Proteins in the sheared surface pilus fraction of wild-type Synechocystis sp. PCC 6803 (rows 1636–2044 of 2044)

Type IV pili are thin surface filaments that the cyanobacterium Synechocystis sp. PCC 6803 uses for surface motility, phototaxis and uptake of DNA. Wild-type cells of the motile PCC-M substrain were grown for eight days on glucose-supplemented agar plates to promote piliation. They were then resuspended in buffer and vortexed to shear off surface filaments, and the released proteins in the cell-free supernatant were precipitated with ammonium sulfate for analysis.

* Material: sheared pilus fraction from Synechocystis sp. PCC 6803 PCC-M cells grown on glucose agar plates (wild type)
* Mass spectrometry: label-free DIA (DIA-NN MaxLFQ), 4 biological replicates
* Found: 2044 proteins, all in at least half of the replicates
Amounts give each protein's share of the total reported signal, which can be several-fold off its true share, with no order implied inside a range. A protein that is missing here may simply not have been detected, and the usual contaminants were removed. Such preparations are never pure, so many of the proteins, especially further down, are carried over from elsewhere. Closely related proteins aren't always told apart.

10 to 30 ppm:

| Gene or accession | Protein name |
| --- | --- |
| arsI1 | Arsenate reductase ArsI1 |
| bioD | ATP-dependent dethiobiotin synthetase BioD |
| cbiX | Sirohydrochlorin cobaltochelatase |
| chr1_118840 |  |
| chr1_132855 |  |
| chr1_14516 |  |
| chr1_180130 |  |
| chr1_24460 |  |
| chr1_259153 |  |
| chr1_281362 |  |
| chr1_296766 |  |
| chr1_314381 |  |
| chr1_39744 |  |
| chr1_66981 |  |
| chr1_70619 |  |
| chr1_86930 |  |
| chr1_90247 |  |
| cikA | Circadian input-output histidine kinase CikA |
| cimA | (R)-citramalate synthase |
| coaBC | Coenzyme A biosynthesis bifunctional protein CoaBC |
| crtB | 15-cis-phytoene synthase |
| desC | sn-1 stearoyl-lipid 9-desaturase |
| fni | Isopentenyl-diphosphate delta-isomerase |
| ggt | Glutathione hydrolase proenzyme |
| glbN | Group 1 truncated hemoglobin GlbN |
| glpD | Glycerol-3-phosphate dehydrogenase |
| gmhA | Phosphoheptose isomerase |
| hhoB | Putative serine protease HhoB |
| kaiB1 | Circadian clock oscillator protein KaiB1 |
| kaiB3 | Circadian clock protein KaiB3 |
| lpxC | UDP-3-O-acyl-N-acetylglucosamine deacetylase |
| menG | 2-phytyl-1,4-naphtoquinone methyltransferase |
| msrA2 | Peptide methionine sulfoxide reductase MsrA 2 |
| murB | UDP-N-acetylenolpyruvoylglucosamine reductase |
| mutM | Formamidopyrimidine-DNA glycosylase |
| nadC | Probable nicotinate-nucleotide pyrophosphorylase [carboxylating] |
| nadK2 | NAD kinase 2 |
| panB | 3-methyl-2-oxobutanoate hydroxymethyltransferase |
| pca2_4_103 |  |
| pdxA | 4-hydroxythreonine-4-phosphate dehydrogenase |
| preA | Prenyl transferase |
| proB | Glutamate 5-kinase |
| psysa_6752 |  |
| psysm_10543 |  |
| psysx_440 |  |
| psysx_4457 |  |
| pth | Peptidyl-tRNA hydrolase |
| pxcA | Proton extrusion protein PxcA |
| queC | 7-cyano-7-deazaguanine synthase |
| queF | NADPH-dependent 7-cyano-7-deazaguanine reductase |
| rimO | Ribosomal protein uS12 methylthiotransferase RimO |
| rsmA | Ribosomal RNA small subunit methyltransferase A |
| sll0005 | Uncharacterized protein sll0005 |
| sll0007 | Sll0007 protein |
| sll0008 | Sll0008 protein |
| sll0021 |  |
| sll0027 |  |
| sll0045 |  |
| sll0072 | Sll0072 protein |
| sll0085 | Sll0085 protein |
| sll0141 | Sll0141 protein |
| sll0142 | Cation or drug efflux system protein |
| sll0166 |  |
| sll0175 | Putative ORF1 |
| sll0178 | Sll0178 protein |
| sll0208 | Aldehyde decarbonylase |
| sll0221 |  |
| sll0380 |  |
| sll0383 |  |
| sll0400 | Uncharacterized protein sll0400 |
| sll0404 |  |
| sll0412 | UPF0754 thylakoid membrane protein sll0412 |
| sll0488 | Sll0488 protein |
| sll0498 | Sll0498 protein |
| sll0501 | Uncharacterized glycosyltransferase sll0501 |
| sll0586 | Sll0586 protein |
| sll0639 | Sll0639 protein |
| sll0659 | Sll0659 protein |
| sll0704 |  |
| sll0744 | Sll0744 protein |
| sll0804 | Sll0804 protein |
| sll0815 | Sll0815 protein |
| sll0833 | OppC in a binding protein-dependent transport system |
| sll0875 | Uncharacterized membrane protein sll0875 |
| sll0877 | Sll0877 protein |
| sll0932 | Sll0932 protein |
| sll0980 | Sll0980 protein |
| sll0982 | Uncharacterized thylakoid-associated protein sll0982 |
| sll1002 |  |
| sll1025 | Sll1025 protein |
| sll1045 |  |
| sll1072 | Sll1072 protein |
| sll1076 |  |
| sll1086 | Sll1086 protein |
| sll1109 | Sll1109 protein |
| sll1121 | DNA 3'-5' helicase |
| sll1123 | Sll1123 protein |
| sll1124 | histidine kinase |
| sll1129 |  |
| sll1220 | Potential NAD-reducing hydrogenase subunit |
| sll1222 | Sll1222 protein |
| sll1228 | Circadian input-output histidine kinase CikA |
| sll1231 |  |
| sll1271 | Sll1271 protein |
| sll1350 | Sll1350 protein |
| sll1352 | Sll1352 protein |
| sll1355 | Sll1355 protein |
| sll1365 | Sll1365 protein |
| sll1377 | Beta-monoglucosyldiacylglycerol synthase |
| sll1429 | Sll1429 protein |
| sll1515 | Sll1515 protein |
| sll1542 | Sll1542 protein |
| sll1592 | NarL subfamily |
| sll1677 | Spore maturation protein B |
| sll1702 | Ycf51-like protein |
| sll1752 | Sll1752 protein |
| sll1764 | Sll1764 protein |
| sll1833 |  |
| sll1863 | Sll1863 protein |
| sll1872 |  |
| sll1905 | Circadian input-output histidine kinase CikA |
| sll1946 | Sll1946 protein |
| sll1949 | Sll1949 protein |
| sll1956 | Sll1956 protein |
| sll5046 | Sulfotransferase |
| sll5066 | Sll5066 protein |
| sll8004 | Sll8004 protein |
| sll8049 | Type I site-specific deoxyribonuclease chain R |
| slr0064 | Putative RNA methyltransferase slr0064 |
| slr0069 | Slr0069 protein |
| slr0081 | Sensory transduction protein RegX3 |
| slr0104 | Uncharacterized protein slr0104 |
| slr0152 | Serine/threonine protein kinase |
| slr0184 | Slr0184 protein |
| slr0222 | histidine kinase |
| slr0229 | Uncharacterized oxidoreductase slr0229 |
| slr0236 | Slr0236 protein |
| slr0257 |  |
| slr0287 | Slr0287 protein |
| slr0309 | Uncharacterized methyltransferase slr0309 |
| slr0327 |  |
| slr0384 | Slr0384 protein |
| slr0401 | Spermidine/putrescine-binding periplasmic protein |
| slr0427 | CinA-like protein |
| slr0445 | Slr0445 protein |
| slr0458 | Slr0458 protein |
| slr0514 | Slr0514 protein |
| slr0534 |  |
| slr0541 | Slr0541 protein |
| slr0569 | Slr0569 protein |
| slr0572 | Slr0572 protein |
| slr0582 | Slr0582 protein |
| slr0586 | Slr0586 protein |
| slr0594 | Slr0594 protein |
| slr0596 | Creatinine amidohydrolase |
| slr0643 | Slr0643 protein |
| slr0651 | Slr0651 protein |
| slr0682 | Histidinol dehydrogenase homolog |
| slr0698 | Slr0698 protein |
| slr0727 | Slr0727 protein |
| slr0730 | Slr0730 protein |
| slr0734 | Slr0734 protein |
| slr0773 | Slr0773 protein |
| slr0880 |  |
| slr0888 | Slr0888 protein |
| slr0903 | Uncharacterized protein slr0903 |
| slr0912 | Slr0912 protein |
| slr0914 | Slr0914 protein |
| slr0915 | Endonuclease |
| slr0993 |  |
| slr1035 | Slr1035 protein |
| slr1047 |  |
| slr1048 |  |
| slr1070 | Slr1070 protein |
| slr1071 | Slr1071 protein |
| slr1143 | Slr1143 protein |
| slr1162 | Slr1162 protein |
| slr1167 | Uncharacterized oxidoreductase slr1167 |
| slr1186 | Slr1186 protein |
| slr1195 | Slr1195 protein |
| slr1202 |  |
| slr1235 | Slr1235 protein |
| slr1257 | Slr1257 protein |
| slr1302 | Slr1302 protein |
| slr1340 | Slr1340 protein |
| slr1353 | Uncharacterized protein slr1353 |
| slr1397 | Slr1397 protein |
| slr1492 |  |
| slr1565 | Uncharacterized protein slr1565 |
| slr1567 | Slr1567 protein |
| slr1577 | Slr1577 protein |
| slr1588 | Regulatory components of sensory transduction system |
| slr1692 | Slr1692 protein |
| slr1742 |  |
| slr1748 | Slr1748 protein |
| slr1800 | Slr1800 protein |
| slr1805 | histidine kinase |
| slr1809 | Slr1809 protein |
| slr1820 | Slr1820 protein |
| slr1849 |  |
| slr1861 | Slr1861 protein |
| slr1875 | Uncharacterized protein slr1875 |
| slr1888 | Slr1888 protein |
| slr1930 | Slr1930 protein |
| slr1933 |  |
| slr1970 | Slr1970 protein |
| slr1972 | Uncharacterized PIN and TRAM-domain containing protein slr1972 |
| slr2009 |  |
| slr2043 |  |
| slr2052 | Slr2052 protein |
| slr2081 |  |
| slr2098 | Circadian input-output histidine kinase CikA |
| slr2121 | Kynurenine formamidase |
| slr5023 | Slr5023 protein |
| slr6047 | Slr6047 protein |
| slr6050 | site-specific DNA-methyltransferase (adenine-specific) |
| slr7011 | CRISPR-associated protein Csc3 |
| slr8015 | ParA family plasmid partitioning protein |
| smc | Chromosome partition protein Smc |
| spoT | Probable guanosine-3',5'-bis(diphosphate) 3'-pyrophosphohydrolase |
| ssl1762 |  |
| ssl2296 | Putative pterin-4-alpha-carbinolamine dehydratase |
| ssr0332 | Ssr0332 protein |
| ssr1473 |  |
| thiO/thiG | Bifunctional protein ThiO/ThiG |
| trmB | tRNA (guanine-N(7)-)-methyltransferase |
| ureG | Urease accessory protein UreG |

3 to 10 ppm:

| Id | Protein |
| --- | --- |
| aat | Leucyl/phenylalanyl-tRNA--protein transferase |
| aroK | Shikimate kinase |
| chr1_125405 |  |
| chr1_144864 |  |
| chr1_149685 |  |
| chr1_222924 |  |
| chr1_250850 |  |
| chr1_282265 |  |
| chr1_31261 |  |
| cry | Cryptochrome DASH |
| ctpA | Carboxyl-terminal-processing protease |
| cysH | Phosphoadenosine 5'-phosphosulfate reductase |
| ddpX | D-alanyl-D-alanine dipeptidase |
| dnaJ2 | Chaperone protein DnaJ 2 |
| folP | Dihydropteroate synthase |
| ftsW | Probable peptidoglycan glycosyltransferase FtsW |
| gloA | Probable lactoylglutathione lyase |
| hliD | High light-inducible protein HliD |
| kaiB2 | Circadian clock protein KaiB2 |
| kaiC2 | Circadian clock protein KaiC2 |
| lnt | Apolipoprotein N-acyltransferase |
| mnmG | tRNA uridine 5-carboxymethylaminomethyl modification enzyme MnmG |
| murA | UDP-N-acetylglucosamine 1-carboxyvinyltransferase |
| murJ | Probable lipid II flippase MurJ |
| mutL | DNA mismatch repair protein MutL |
| mutS2 | Endonuclease MutS2 |
| nadB | L-aspartate oxidase |
| radA | DNA repair protein RadA |
| recG | ATP-dependent DNA helicase RecG |
| ribF | Bifunctional riboflavin kinase/FMN adenylyltransferase |
| rnhA | Ribonuclease HI |
| rsgA | Small ribosomal subunit biogenesis GTPase RsgA |
| rsmG | Ribosomal RNA small subunit methyltransferase G |
| rsmI | Ribosomal RNA small subunit methyltransferase I |
| ruvA | Holliday junction branch migration complex subunit RuvA |
| sbpA | Sulfate-binding protein |
| sll0261 | Potassium channel |
| sll0281 | Sll0281 protein |
| sll0295 | Sll0295 protein |
| sll0300 |  |
| sll0321 | Sll0321 protein |
| sll0376 | Sll0376 protein |
| sll0424 | Sll0424 protein |
| sll0441 | Sll0441 protein |
| sll0513 | Sll0513 protein |
| sll0525 | Sll0525 protein |
| sll0528 | Putative zinc metalloprotease sll0528 |
| sll0544 | DNA polymerase III subunit delta |
| sll0574 |  |
| sll0644 | Esterase |
| sll0646 |  |
| sll0649 | OmpR subfamily |
| sll0676 | Sll0676 protein |
| sll0710 | Sll0710 protein |
| sll0736 | Sll0736 protein |
| sll0738 |  |
| sll0784 |  |
| sll0839 | Sll0839 protein |
| sll0871 | Sll0871 protein |
| sll0888 | Sll0888 protein |
| sll0909 | Sll0909 protein |
| sll0910 | Sll0910 protein |
| sll0914 | Sll0914 protein |
| sll0925 | Uncharacterized protein sll0925 |
| sll0931 | Sll0931 protein |
| sll0985 | Sll0985 protein |
| sll0993 | Potassium channel |
| sll1022 | Sll1022 protein |
| sll1087 | Sodium-coupled permease |
| sll1159 | thioredoxin-dependent peroxiredoxin |
| sll1167 |  |
| sll1173 | Sll1173 protein |
| sll1189 |  |
| sll1193 | Sll1193 protein |
| sll1206 |  |
| sll1229 | histidine kinase |
| sll1241 | Sll1241 protein |
| sll1251 | Sll1251 protein |
| sll1265 | Sll1265 protein |
| sll1280 | Sll1280 protein |
| sll1286 | Sll1286 protein |
| sll1297 |  |
| sll1360 |  |
| sll1387 | Sll1387 protein |
| sll1396 | Sll1396 protein |
| sll1461 | Sll1461 protein |
| sll1573 | Sll1573 protein |
| sll1582 | Sll1582 protein |
| sll1584 | Sll1584 protein |
| sll1598 |  |
| sll1606 | Sll1606 protein |
| sll1634 | Sll1634 protein |
| sll1689 |  |
| sll1708 | NarL subfamily |
| sll1897 | Sll1897 protein |
| sll1924 | Sll1924 protein |
| sll1995 | Sll1995 protein |
| sll5049 | Sll5049 protein |
| sll6060 | Sll6060 protein |
| sll7067 | Cas10/Cmr2 second palm domain-containing protein |
| sll7077 | Sll7077 protein |
| slr0120 |  |
| slr0210 | histidine kinase |
| slr0211 | Slr0211 protein |
| slr0216 |  |
| slr0272 | Uncharacterized protein slr0272 |
| slr0286 | Slr0286 protein |
| slr0325 | Slr0325 protein |
| slr0326 | Slr0326 protein |
| slr0544 | ABC transporter |
| slr0556 | Pyridoxal phosphate homeostasis protein |
| slr0590 | Slr0590 protein |
| slr0755 | Slr0755 protein |
| slr0960 | Slr0960 protein |
| slr1083 | Slr1083 protein |
| slr1085 | Slr1085 protein |
| slr1095 | Slr1095 protein |
| slr1107 | Slr1107 protein |
| slr1117 | Slr1117 protein |
| slr1188 |  |
| slr1206 | Slr1206 protein |
| slr1212 |  |
| slr1218 | Slr1218 protein |
| slr1230 | Universal stress protein Slr1230 |
| slr1306 | Slr1306 protein |
| slr1324 | histidine kinase |
| slr1384 | Slr1384 protein |
| slr1420 | D-ribulose kinase |
| slr1429 | Slr1429 protein |
| slr1431 | Slr1431 protein |
| slr1478 | Slr1478 protein |
| slr1498 |  |
| slr1566 | Slr1566 protein |
| slr1599 | Slr1599 protein |
| slr1613 | Slr1613 protein |
| slr1644 | Slr1644 protein |
| slr1660 | Slr1660 protein |
| slr1670 | Slr1670 protein |
| slr1677 | Slr1677 protein |
| slr1732 | Slr1732 protein |
| slr1752 | Slr1752 protein |
| slr1776 | High affinity sulfate transporter |
| slr1789 | Slr1789 protein |
| slr1811 | Slr1811 protein |
| slr1814 | Slr1814 protein |
| slr1907 | Slr1907 protein |
| slr1920 | Slr1920 protein |
| slr1998 | Slr1998 protein |
| slr2011 | Slr2011 protein |
| slr2030 | Slr2030 protein |
| slr2100 | Regulatory components of sensory transduction system |
| slr2119 | Slr2119 protein |
| slr6049 | Slr6049 protein |
| slr6102 | Type I restriction enzyme endonuclease subunit |
| slr6110 | Slr6110 protein |
| slr7099 | Uncharacterized protein |
| slr8022 | Slr8022 protein |
| smf | Protein Smf |
| ssl1792 | Ssl1792 protein |
| ssl2009 | Thylakoid membrane protein ssl2009 |
| ssl3549 | Ssl3549 protein |
| ssr0102 |  |
| ssr1527 | Molybdopterin synthase sulfur carrier subunit |
| ssr2422 | Thylakoid membrane protein ssr2422 |
| tgt | Queuine tRNA-ribosyltransferase |
| tsaD | tRNA N6-adenosine threonylcarbamoyltransferase |
| uppP | Undecaprenyl-diphosphatase |

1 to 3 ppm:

| Id | Protein |
| --- | --- |
| chr1_303303 |  |
| cysR | Regulatory protein CysR homolog |
| recQ | ATP-dependent DNA helicase RecQ |
| sll0254 | Sll0254 protein |
| sll0911 | Sll0911 protein |
| sll1921 | Sll1921 protein |
| sll1939 | Sll1939 protein |
| slr0397 | Slr0397 protein |
| slr1651 |  |
| slr1959 | Slr1959 protein |
| slr2078 | Slr2078 protein |
| truB | tRNA pseudouridine synthase B |
| ureD | Urease accessory protein UreD |

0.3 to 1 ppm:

| Gene | Protein name |
| --- | --- |
| slr1759 | Circadian input-output histidine kinase CikA |
| slr7014 | CRISPR-associated protein Cas6 C-terminal domain-containing protein |